## GAB1 (GRB2 associated binding protein 1), Sus scrofa

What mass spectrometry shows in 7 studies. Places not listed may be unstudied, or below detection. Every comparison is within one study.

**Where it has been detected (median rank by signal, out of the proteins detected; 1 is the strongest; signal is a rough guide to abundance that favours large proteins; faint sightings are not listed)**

• anterior pituitary cells — rank 2700 of 6400 (1 study)
• lung lower lobe — rank 1900 of 3200 (1 study)
• heart left ventricle — rank 2400 of 3500 (1 study)
• longissimus dorsi muscle — rank 3300 of 5100 (1 study)
• right ventricle — rank 3300 of 5000 (1 study)
• left ventricle — rank 3400 of 5000 (1 study)
• caudate nucleus — rank 3500 of 5100 (1 study)

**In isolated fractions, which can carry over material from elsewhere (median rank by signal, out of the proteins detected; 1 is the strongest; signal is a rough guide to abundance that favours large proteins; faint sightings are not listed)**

• seminal plasma, extracellular vesicles — rank 470 of 1800 (1 study)

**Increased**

• longissimus dorsi muscle of small-body Lijiang pigs; 6 months vs 0 months old, small-body Lijiang pigs: 2.3x (n=3)